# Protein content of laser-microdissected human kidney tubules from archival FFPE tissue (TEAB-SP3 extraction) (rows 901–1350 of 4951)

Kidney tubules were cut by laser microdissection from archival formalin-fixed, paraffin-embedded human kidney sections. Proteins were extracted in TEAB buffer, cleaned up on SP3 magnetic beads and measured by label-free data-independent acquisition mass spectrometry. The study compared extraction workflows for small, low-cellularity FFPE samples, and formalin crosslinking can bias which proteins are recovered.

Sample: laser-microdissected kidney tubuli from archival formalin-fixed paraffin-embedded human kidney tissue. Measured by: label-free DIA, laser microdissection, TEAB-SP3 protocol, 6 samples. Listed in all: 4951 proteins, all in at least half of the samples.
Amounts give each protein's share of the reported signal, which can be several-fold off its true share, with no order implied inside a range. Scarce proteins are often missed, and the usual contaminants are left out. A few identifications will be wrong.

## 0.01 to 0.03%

| gene | protein name |
| --- | --- |
| AARS2 | Alanine--tRNA ligase, mitochondrial |
| ABHD11 | sn-1-specific diacylglycerol lipase ABHD11 |
| ABI1 | Abl interactor 1 |
| ACAD10 | Acyl-CoA dehydrogenase family member 10 |
| ACAD9 | Complex I assembly factor ACAD9, mitochondrial |
| ACOT7 | Cytosolic acyl coenzyme A thioester hydrolase |
| ACOX1 | Peroxisomal acyl-coenzyme A oxidase 1 |
| ACSS1 | Acetyl-coenzyme A synthetase 2-like, mitochondrial |
| ACSS3 | Acyl-CoA synthetase short-chain family member 3, mitochondrial |
| ACTA1 | Actin, alpha skeletal muscle |
| ACTR1B | Beta-centractin |
| ADCY9 | Adenylate cyclase type 9 |
| ADH6 | Alcohol dehydrogenase 6 |
| ADSS2 | Adenylosuccinate synthetase isozyme 2 |
| AKR1B1 | Aldo-keto reductase family 1 member B1 |
| AMN | Protein amnionless |
| ANK3 | Ankyrin-3 |
| ANXA13 | Annexin A13 |
| ANXA3 | Annexin A3 |
| AOX1 | Aldehyde oxidase |
| AP2B1 | AP-2 complex subunit beta |
| AP2S1 | AP-2 complex subunit sigma |
| AP3B1 | AP-3 complex subunit beta-1 |
| APCS | Serum amyloid P-component |
| APEX1 | DNA repair nuclease/redox regulator APEX1 |
| API5 | Apoptosis inhibitor 5 |
| APMAP | Adipocyte plasma membrane-associated protein |
| APPL1 | DCC-interacting protein 13-alpha |
| APPL2 | DCC-interacting protein 13-beta |
| ARF3/ARF1 | ADP-ribosylation factor 3 |
| ARFGAP2 | ADP-ribosylation factor GTPase-activating protein 2 |
| ARGLU1 | Arginine and glutamate-rich protein 1 |
| ARHGAP1 | Rho GTPase-activating protein 1 |
| ARHGEF1 | Rho guanine nucleotide exchange factor 1 |
| ARHGEF12 | Rho guanine nucleotide exchange factor 12 |
| ARL8B | ADP-ribosylation factor-like protein 8B |
| ARPC2 | Actin-related protein 2/3 complex subunit 2 |
| ATP13A1 | Endoplasmic reticulum transmembrane helix translocase |
| ATP5MG | ATP synthase F(0) complex subunit g, mitochondrial |
| ATP6V1F | V-type proton ATPase subunit F |
| BAG6 | Large proline-rich protein BAG6 |
| BAIAP2 | BAR/IMD domain-containing adapter protein 2 |
| BAX | Apoptosis regulator BAX |
| BCLAF1 | Bcl-2-associated transcription factor 1 |
| BDH1 | D-beta-hydroxybutyrate dehydrogenase, mitochondrial |
| BLVRB | Flavin reductase (NADPH) |
| BTF3L4 | Transcription factor BTF3 homolog 4 |
| CA1 | Carbonic anhydrase 1 |
| CAPN2 | Calpain-2 catalytic subunit |
| CASK | Peripheral plasma membrane protein CASK |
| CBR4 | 3-oxoacyl-[acyl-carrier-protein] reductase |
| CCDC22 | Coiled-coil domain-containing protein 22 |
| CCDC93 | Coiled-coil domain-containing protein 93 |
| CCT4 | T-complex protein 1 subunit delta |
| CD2AP | CD2-associated protein |
| CD59 | CD59 glycoprotein |
| CES2 | Cocaine esterase |
| CFHR1 | Complement factor H-related protein 1 |
| CHADL | Chondroadherin-like protein |
| CHCHD6 | MICOS complex subunit MIC25 |
| CHMP1A | Charged multivesicular body protein 1a |
| CIRBP | Cold-inducible RNA-binding protein |
| CKMT1A | Creatine kinase U-type, mitochondrial |
| CLEC3B | Tetranectin |
| CLIP1 | CAP-Gly domain-containing linker protein 1 |
| CLMN | Calmin |
| CLPX | ATP-dependent clpX-like chaperone, mitochondrial |
| CLTB | Clathrin light chain B |
| CLUH | Clustered mitochondria protein homolog |
| CMPK1 | UMP-CMP kinase |
| CNP | 2',3'-cyclic-nucleotide 3'-phosphodiesterase |
| COL15A1 | Collagen alpha-1(XV) chain |
| COL3A1 | Collagen alpha-1(III) chain |
| COPS4 | COP9 signalosome complex subunit 4 |
| COQ7 | NADPH-dependent 3-demethoxyubiquinone 3-hydroxylase, mitochondrial |
| COQ8A | Atypical kinase COQ8A, mitochondrial |
| CORO7 | Coronin-7 |
| COX6B1 | Cytochrome c oxidase subunit 6B1 |
| COX7A2L | Cytochrome c oxidase subunit 7A2-like, mitochondrial |
| COX7B | Cytochrome c oxidase subunit 7B, mitochondrial |
| CPSF7 | Cleavage and polyadenylation specificity factor subunit 7 |
| CSDE1 | Cold shock domain-containing protein E1 |
| CSRP1 | Cysteine and glycine-rich protein 1 |
| CSTF2 | Cleavage stimulation factor subunit 2 |
| CTBP1 | C-terminal-binding protein 1 |
| CTBP2 | C-terminal-binding protein 2 |
| CTSC | Dipeptidyl peptidase 1 |
| CUL5 | Cullin-5 |
| CWC15 | Spliceosome-associated protein CWC15 homolog |
| CYB5R1 | NADH-cytochrome b5 reductase 1 |
| CYP27A1 | Sterol 26-hydroxylase, mitochondrial |
| D2HGDH | D-2-hydroxyglutarate dehydrogenase, mitochondrial |
| DAO | D-amino-acid oxidase |
| DARS1 | Aspartate--tRNA ligase, cytoplasmic |
| DCTN2 | Dynactin subunit 2 |
| DCTN3 | Dynactin subunit 3 |
| DDAH2 | Putative hydrolase DDAH2 |
| DDB1 | DNA damage-binding protein 1 |
| DDI2 | Protein DDI1 homolog 2 |
| DDRGK1 | DDRGK domain-containing protein 1 |
| DDT | D-dopachrome decarboxylase |
| DDX23 | Probable ATP-dependent RNA helicase DDX23 |
| DDX42 | ATP-dependent RNA helicase DDX42 |
| DDX46 | Probable ATP-dependent RNA helicase DDX46 |
| DGLUCY | D-glutamate cyclase, mitochondrial |
| DLG1 | Disks large homolog 1 |
| DMTN | Dematin |
| DNAJC11 | DnaJ homolog subfamily C member 11 |
| DNPEP | Aspartyl aminopeptidase |
| DNPH1 | 5-hydroxymethyl-dUMP N-hydrolase |
| DPP3 | Dipeptidyl peptidase 3 |
| DPT | Dermatopontin |
| DSTN | Destrin |
| DTYMK | Thymidylate kinase |
| DUSP3 | Dual specificity protein phosphatase 3 |
| DYNC1I2 | Cytoplasmic dynein 1 intermediate chain 2 |
| DYNC1LI2 | Cytoplasmic dynein 1 light intermediate chain 2 |
| ECHDC1 | Ethylmalonyl-CoA decarboxylase |
| ECI2 | Enoyl-CoA delta isomerase 2 |
| EEA1 | Early endosome antigen 1 |
| EIF2S3/EIF2S3B | Eukaryotic translation initiation factor 2 subunit 3 |
| EIF3B | Eukaryotic translation initiation factor 3 subunit B |
| EIF3E | Eukaryotic translation initiation factor 3 subunit E |
| EIF4A3 | Eukaryotic initiation factor 4A-III |
| EIF5 | Eukaryotic translation initiation factor 5 |
| EML4 | Echinoderm microtubule-associated protein-like 4 |
| ENO2 | Gamma-enolase |
| EPB41L1 | Band 4.1-like protein 1 |
| EPB41L2 | Band 4.1-like protein 2 |
| EPPK1 | Epiplakin |
| ERLIN2 | Erlin-2 |
| ERP29 | Endoplasmic reticulum resident protein 29 |
| ERP44 | Endoplasmic reticulum resident protein 44 |
| ESD | S-formylglutathione hydrolase |
| ETF1 | Eukaryotic peptide chain release factor subunit 1 |
| EXOC4 | Exocyst complex component 4 |
| F2 | Prothrombin |
| FABP5 | Fatty acid-binding protein 5 |
| FAHD1 | Oxaloacetate tautomerase FAHD1, mitochondrial |
| FAHD2A | Oxaloacetate tautomerase FAHD2A, mitochondrial |
| FARSB | Phenylalanine--tRNA ligase beta subunit |
| FAU | Ubiquitin-like FUBI-ribosomal protein eS30 fusion protein |
| FERMT2 | Fermitin family homolog 2 |
| FLOT1 | Flotillin-1 |
| FLOT2 | Flotillin-2 |
| FUCA1 | Tissue alpha-L-fucosidase |
| FXR1 | RNA-binding protein FXR1 |
| G3BP1 | Ras GTPase-activating protein-binding protein 1 |
| GALNT2 | Polypeptide N-acetylgalactosaminyltransferase 2 |
| GALT | Galactose-1-phosphate uridylyltransferase |
| GART | Trifunctional purine biosynthetic protein adenosine-3 |
| GBE1 | 1,4-alpha-glucan-branching enzyme |
| GCDH | Glutaryl-CoA dehydrogenase, mitochondrial |
| GET3 | ATPase GET3 |
| GFM2 | Ribosome-releasing factor 2, mitochondrial |
| GGH | Gamma-glutamyl hydrolase |
| GHITM | Growth hormone-inducible transmembrane protein |
| GIT1 | ARF GTPase-activating protein GIT1 |
| GK | Glycerol kinase |
| GLG1 | Golgi apparatus protein 1 |
| GMPPB | Mannose-1-phosphate guanylyltransferase catalytic subunit beta |
| GMPR2 | GMP reductase 2 |
| GNA11 | Guanine nucleotide-binding protein subunit alpha-11 |
| GNAI2 | Guanine nucleotide-binding protein G(i) subunit alpha-2 |
| GPT | Alanine aminotransferase 1 |
| GPX1 | Glutathione peroxidase 1 |
| GSTK1 | Glutathione S-transferase kappa 1 |
| GSTT1 | Glutathione S-transferase theta-1 |
| GTF2I | General transcription factor II-I |
| GYS1 | Glycogen [starch] synthase, muscle |
| HAAO | 3-hydroxyanthranilate 3,4-dioxygenase |
| HARS1 | Histidine--tRNA ligase, cytoplasmic |
| HCFC1 | Host cell factor 1 |
| HDGF | Hepatoma-derived growth factor |
| HDHD3 | Haloacid dehalogenase-like hydrolase domain-containing protein 3 |
| HEBP1 | Heme-binding protein 1 |
| HEXA | Beta-hexosaminidase subunit alpha |
| HINT1 | Adenosine 5'-monophosphoramidase HINT1 |
| HIP1R | Huntingtin-interacting protein 1-related protein |
| HMGB1 | High mobility group protein B1 |
| HNMT | Histamine N-methyltransferase |
| HNRNPAB | Heterogeneous nuclear ribonucleoprotein A/B |
| HNRNPDL | Heterogeneous nuclear ribonucleoprotein D-like |
| HNRNPF | Heterogeneous nuclear ribonucleoprotein F |
| HNRNPH1 | Heterogeneous nuclear ribonucleoprotein H |
| HNRNPUL2 | Heterogeneous nuclear ribonucleoprotein U-like protein 2 |
| HOOK1 | Protein Hook homolog 1 |
| HP | Haptoglobin |
| HPX | Hemopexin |
| HSD11B2 | 11-beta-hydroxysteroid dehydrogenase type 2 |
| HSPA12B | Heat shock 70 kDa protein 12B |
| HSPA4L | Heat shock 70 kDa protein 4L |
| HTRA2 | Serine protease HTRA2, mitochondrial |
| IAH1 | Isoamyl acetate-hydrolyzing esterase 1 homolog |
| IARS1 | Isoleucine--tRNA ligase, cytoplasmic |
| IBA57 | Iron-sulfur cluster assembly factor IBA57, mitochondrial |
| IGHG2 | Immunoglobulin heavy constant gamma 2 |
| ILK | Scaffold protein ILK |
| IMPA2 | Inositol monophosphatase 2 |
| ITGA3 | Integrin alpha-3 |
| ITIH4 | Inter-alpha-trypsin inhibitor heavy chain H4 |
| ITIH5 | Inter-alpha-trypsin inhibitor heavy chain H5 |
| JUP | Junction plakoglobin |
| KARS1 | Lysine--tRNA ligase |
| KBTBD11 | Kelch repeat and BTB domain-containing protein 11 |
| KCTD12 | BTB/POZ domain-containing protein KCTD12 |
| KLC4 | Kinesin light chain 4 |
| KMO | Kynurenine 3-monooxygenase |
| KYAT3 | Kynurenine--oxoglutarate transaminase 3 |
| L2HGDH | L-2-hydroxyglutarate dehydrogenase, mitochondrial |
| LACTB2 | Endoribonuclease LACTB2 |
| LAMA1 | Laminin subunit alpha-1 |
| LARS1 | Leucine--tRNA ligase, cytoplasmic |
| LGALS3 | Galectin-3 |
| LGALS3BP | Galectin-3-binding protein |
| LIN7A | Protein lin-7 homolog A |
| LMAN2 | Vesicular integral-membrane protein VIP36 |
| LONP1 | Lon protease homolog, mitochondrial |
| LRBA | Lipopolysaccharide-responsive and beige-like anchor protein |
| LRP1 | Prolow-density lipoprotein receptor-related protein 1 |
| LSM3 | U6 snRNA-associated Sm-like protein LSm3 |
| LTA4H | Leukotriene A-4 hydrolase |
| MACROH2A2 | Core histone macro-H2A.2 |
| MAGT1 | Dolichyl-diphosphooligosaccharide--protein glycosyltransferase subunit MAGT1 |
| MAP7 | Ensconsin |
| MAPRE1 | Microtubule-associated protein RP/EB family member 1 |
| MARS1 | Methionine--tRNA ligase, cytoplasmic |
| MATN2 | Matrilin-2 |
| MCCC1 | Methylcrotonoyl-CoA carboxylase subunit alpha, mitochondrial |
| MINPP1 | Multiple inositol polyphosphate phosphatase 1 |
| MIPEP | Mitochondrial intermediate peptidase |
| MLYCD | Malonyl-CoA decarboxylase, mitochondrial |
| MMAA | Methylmalonic aciduria type A protein, mitochondrial |
| MMUT | Methylmalonyl-CoA mutase, mitochondrial |
| MPDU1 | Mannose-P-dolichol utilization defect 1 protein |
| MPRIP | Myosin phosphatase Rho-interacting protein |
| MPST | 3-mercaptopyruvate sulfurtransferase |
| MRPL19 | Large ribosomal subunit protein bL19m |
| MRPL22 | Large ribosomal subunit protein uL22m |
| MRPS23 | Small ribosomal subunit protein mS23 |
| MRPS28 | Small ribosomal subunit protein bS1m |
| MYG1 | MYG1 exonuclease |
| MYO1B | Unconventional myosin-Ib |
| MYO1D | Unconventional myosin-Id |
| MYOF | Myoferlin |
| NAXE | NAD(P)H-hydrate epimerase |
| NBEAL2 | Neurobeachin-like protein 2 |
| NCLN | BOS complex subunit NCLN |
| NDUFA12 | NADH dehydrogenase [ubiquinone] 1 alpha subcomplex subunit 12 |
| NDUFS2 | NADH dehydrogenase [ubiquinone] iron-sulfur protein 2, mitochondrial |
| NDUFS6 | NADH dehydrogenase [ubiquinone] iron-sulfur protein 6, mitochondrial |
| NDUFS7 | NADH dehydrogenase [ubiquinone] iron-sulfur protein 7, mitochondrial |
| NEK9 | Serine/threonine-protein kinase Nek9 |
| NES | Nestin |
| NFS1 | Cysteine desulfurase |
| NHERF2 | Na(+)/H(+) exchange regulatory cofactor NHE-RF2 |
| NIBAN2 | Protein Niban 2 |
| NOP2 | 28S rRNA (cytosine(4447)-C(5))-methyltransferase |
| NPC2 | NPC intracellular cholesterol transporter 2 |
| NSUN2 | RNA cytosine C(5)-methyltransferase NSUN2 |
| NT5C | 5'(3')-deoxyribonucleotidase, cytosolic type |
| NUDT21 | Cleavage and polyadenylation specificity factor subunit 5 |
| NUDT9 | ADP-ribose pyrophosphatase, mitochondrial |
| NUP93 | Nuclear pore complex protein Nup93 |
| OGN | Mimecan |
| OSTF1 | Osteoclast-stimulating factor 1 |
| OTUB1 | Ubiquitin thioesterase OTUB1 |
| OXCT1 | Succinyl-CoA:3-ketoacid coenzyme A transferase 1, mitochondrial |
| P0DOX7 | Immunoglobulin kappa light chain |
| PABPN1 | Polyadenylate-binding protein 2 |
| PAFAH1B3 | Platelet-activating factor acetylhydrolase IB subunit alpha1 |
| PALM | Paralemmin-1 |
| PALM3 | Paralemmin-3 |
| PALS2 | Protein PALS2 |
| PARP1 | Poly [ADP-ribose] polymerase 1 |
| PBXIP1 | Pre-B-cell leukemia transcription factor-interacting protein 1 |
| PCYOX1 | Prenylcysteine oxidase 1 |
| PCYT1A | Choline-phosphate cytidylyltransferase A |
| PDCD10 | Programmed cell death protein 10 |
| PDE12 | 2',5'-phosphodiesterase 12 |
| PDE4DIP | Myomegalin |
| PDF | Peptide deformylase, mitochondrial |
| PDLIM5 | PDZ and LIM domain protein 5 |
| PDPR | Pyruvate dehydrogenase phosphatase regulatory subunit, mitochondrial |
| PDXP | Chronophin |
| PECR | Peroxisomal trans-2-enoyl-CoA reductase |
| PFAS | Phosphoribosylformylglycinamidine synthase |
| PFDN1 | Prefoldin subunit 1 |
| PFKFB2 | 6-phosphofructo-2-kinase/fructose-2,6-bisphosphatase 2 |
| PGAM5 | Serine/threonine-protein phosphatase PGAM5, mitochondrial |
| PI4KA | Phosphatidylinositol 4-kinase alpha |
| PICALM | Phosphatidylinositol-binding clathrin assembly protein |
| PIN1 | Peptidyl-prolyl cis-trans isomerase NIMA-interacting 1 |
| PIP4K2A | Phosphatidylinositol 5-phosphate 4-kinase type-2 alpha |
| PLAA | Phospholipase A-2-activating protein |
| PLEKHA5 | Pleckstrin homology domain-containing family A member 5 |
| PLLP | Plasmolipin |
| PLPBP | Pyridoxal phosphate homeostasis protein |
| PLS3 | Plastin-3 |
| PLVAP | Plasmalemma vesicle-associated protein |
| PLXNB2 | Plexin-B2 |
| PML | Protein PML |
| PMPCA | Mitochondrial-processing peptidase subunit alpha |
| PMPCB | Mitochondrial-processing peptidase subunit beta |
| PNN | Pinin |
| PNP | Purine nucleoside phosphorylase |
| PNPLA6 | Patatin-like phospholipase domain-containing protein 6 |
| POLDIP3 | Polymerase delta-interacting protein 3 |
| PPCS | Phosphopantothenate--cysteine ligase |
| PPIB | Peptidyl-prolyl cis-trans isomerase B |
| PPM1A | Protein phosphatase 1A |
| PPP1CA | Serine/threonine-protein phosphatase PP1-alpha catalytic subunit |
| PPP1R12C | Protein phosphatase 1 regulatory subunit 12C |
| PPP1R21 | Protein phosphatase 1 regulatory subunit 21 |
| PPP2CB/PPP2CA | Serine/threonine-protein phosphatase 2A catalytic subunit beta isoform |
| PRELP | Prolargin |
| PRKAA1 | 5'-AMP-activated protein kinase catalytic subunit alpha-1 |
| PRKACB | cAMP-dependent protein kinase catalytic subunit beta |
| PRKAR1A | cAMP-dependent protein kinase type I-alpha regulatory subunit |
| PRKDC | DNA-dependent protein kinase catalytic subunit |
| PSMA1 | Proteasome subunit alpha type-1 |
| PSMA3 | Proteasome subunit alpha type-3 |
| PSMA6 | Proteasome subunit alpha type-6 |
| PSMA7 | Proteasome subunit alpha type-7 |
| PSMB2 | Proteasome subunit beta type-2 |
| PSMB5 | Proteasome subunit beta type-5 |
| PSMB7 | Proteasome subunit beta type-7 |
| PSMC5 | 26S proteasome regulatory subunit 8 |
| PSMD8 | 26S proteasome non-ATPase regulatory subunit 8 |
| PTER | N-acetyltaurine hydrolase |
| PTGR1 | Prostaglandin reductase 1 |
| RAB2A | Ras-related protein Rab-2A |
| RAB5A | Ras-related protein Rab-5A |
| RAD23B | UV excision repair protein RAD23 homolog B |
| RALY | RNA-binding protein Raly |
| RENBP | N-acylglucosamine 2-epimerase |
| RPL21 | Large ribosomal subunit protein eL21 |
| RPL23 | Large ribosomal subunit protein uL14 |
| RPL3 | Large ribosomal subunit protein uL3 |
| RPL31 | Large ribosomal subunit protein eL31 |
| RPL35 | Large ribosomal subunit protein uL29 |
| RPLP0 | Large ribosomal subunit protein uL10 |
| RPS10 | Small ribosomal subunit protein eS10 |
| RPS11 | Small ribosomal subunit protein uS17 |
| RPS21 | Small ribosomal subunit protein eS21 |
| RPS23 | Small ribosomal subunit protein uS12 |
| RPS27L | Ribosomal protein eS27-like |
| RPS28 | Small ribosomal subunit protein eS28 |
| RPS6KA3 | Ribosomal protein S6 kinase alpha-3 |
| RRP12 | RRP12-like protein |
| RTN4 | Reticulon-4 |
| RUFY1 | RUN and FYVE domain-containing protein 1 |
| SAMHD1 | Deoxynucleoside triphosphate triphosphohydrolase SAMHD1 |
| SAR1A | Small COPII coat GTPase SAR1A |
| SART3 | Spliceosome associated factor 3, U4/U6 recycling protein |
| SBDS | Ribosome maturation protein SBDS |
| SCAMP2 | Secretory carrier-associated membrane protein 2 |
| SCIN | Scinderin |
| SCLY | Selenocysteine lyase |
| SCP2 | Sterol carrier protein 2 |
| SDSL | Serine dehydratase-like |
| SEC61B | Protein transport protein Sec61 subunit beta |
| SELENOO | Protein adenylyltransferase SelO, mitochondrial |
| SERPINB1 | Leukocyte elastase inhibitor |
| SERPINC1 | Antithrombin-III |
| SET | Protein SET |
| SF3B3 | Splicing factor 3B subunit 3 |
| SH3BGRL | Adapter SH3BGRL |
| SH3GL1 | Endophilin-A2 |
| SHPK | Sedoheptulokinase |
| SLAIN2 | SLAIN motif-containing protein 2 |
| SLC1A5 | Neutral amino acid transporter B(0) |
| SLC22A2 | Solute carrier family 22 member 2 |
| SLC22A8 | Organic anion transporter 3 |
| SLC25A11 | Mitochondrial 2-oxoglutarate/malate carrier protein |
| SLC25A24 | Mitochondrial adenyl nucleotide antiporter SLC25A24 |
| SLC25A4 | ADP/ATP translocase 1 |
| SLC27A2 | Long-chain fatty acid transport protein 2 |
| SLC30A9 | Proton-coupled zinc antiporter SLC30A9, mitochondrial |
| SLC3A1 | Amino acid transporter heavy chain SLC3A1 |
| SLC3A2 | Amino acid transporter heavy chain SLC3A2 |
| SLC4A1 | Band 3 anion transport protein |
| SLC4A4 | Electrogenic sodium bicarbonate cotransporter 1 |
| SLC6A19 | Sodium-dependent neutral amino acid transporter B(0)AT1 |
| SLK | STE20-like serine/threonine-protein kinase |
| SMC1A | Structural maintenance of chromosomes protein 1A |
| SNRNP200 | U5 small nuclear ribonucleoprotein 200 kDa helicase |
| SNX1 | Sorting nexin-1 |
| SNX17 | Sorting nexin-17 |
| SNX27 | Sorting nexin-27 |
| SNX4 | Sorting nexin-4 |
| SOD1 | Superoxide dismutase [Cu-Zn] |
| SORBS3 | Vinexin |
| SPR | Sepiapterin reductase |
| SRSF6 | Serine/arginine-rich splicing factor 6 |
| SRSF9 | Serine/arginine-rich splicing factor 9 |
| STAT1 | Signal transducer and activator of transcription 1-alpha/beta |
| STIP1 | Stress-induced-phosphoprotein 1 |
| STMN1 | Stathmin |
| STOM | Stomatin |
| STUB1 | E3 ubiquitin-protein ligase CHIP |
| STX4 | Syntaxin-4 |
| STX7 | Syntaxin-7 |
| STXBP2 | Syntaxin-binding protein 2 |
| SUB1 | Activated RNA polymerase II transcriptional coactivator p15 |
| SUCLG1 | Succinate--CoA ligase [ADP/GDP-forming] subunit alpha, mitochondrial |
| SUGT1 | Protein SGT1 homolog |
| SUMO1 | Small ubiquitin-related modifier 1 |
| SYNE2 | Nesprin-2 |
| TBCB | Tubulin-folding cofactor B |
| TCEAL3 | Transcription elongation factor A protein-like 3 |
| TGFBI | Transforming growth factor-beta-induced protein ig-h3 |
| TGM2 | Protein-glutamine gamma-glutamyltransferase 2 |
| THNSL1 | Threonine synthase-like 1 |
| THSD4 | Thrombospondin type-1 domain-containing protein 4 |
| TIAL1 | Nucleolysin TIAR |
| TJP1 | Tight junction protein 1 |
| TJP2 | Tight junction protein 2 |
| TMED10 | Transmembrane emp24 domain-containing protein 10 |
| TMEM11 | Transmembrane protein 11, mitochondrial |
| TMEM43 | Transmembrane protein 43 |
| TMT1A | Thiol S-methyltransferase TMT1A |
| TOMM70 | Mitochondrial import receptor subunit TOM70 |
| TOR1AIP1 | Torsin-1A-interacting protein 1 |
| TPM1 | Tropomyosin alpha-1 chain |
| TRIM28 | Transcription intermediary factor 1-beta |
| TSG101 | Tumor susceptibility gene 101 protein |
| TTC1 | Tetratricopeptide repeat protein 1 |
| TUBB6 | Tubulin beta-6 chain |
| TWF1 | Twinfilin-1 |
| TXN | Thioredoxin |
| TXNL1 | Thioredoxin-like protein 1 |
| U2AF1 | Splicing factor U2AF 35 kDa subunit |
| UAP1L1 | UDP-N-acetylhexosamine pyrophosphorylase-like protein 1 |
| UBAP2L | Ubiquitin-associated protein 2-like |
| UBR4 | E3 ubiquitin-protein ligase UBR4 |
| USO1 | General vesicular transport factor p115 |
| USP9X | Ubiquitin carboxyl-terminal hydrolase 9X |
| VAPA | Vesicle-associated membrane protein-associated protein A |
| VAPB | Vesicle-associated membrane protein-associated protein B/C |
| VARS1 | Valine--tRNA ligase |
| VPS26A | Vacuolar protein sorting-associated protein 26A |
| VWA5A | von Willebrand factor A domain-containing protein 5A |
| VWA8 | von Willebrand factor A domain-containing protein 8 |
| WASL | Actin nucleation-promoting factor WASL |
| WDR81 | WD repeat-containing protein 81 |
| XPO7 | Exportin-7 |
| XRCC5 | X-ray repair cross-complementing protein 5 |
| XRN2 | 5'-3' exoribonuclease 2 |
| ZNF326 | DBIRD complex subunit ZNF326 |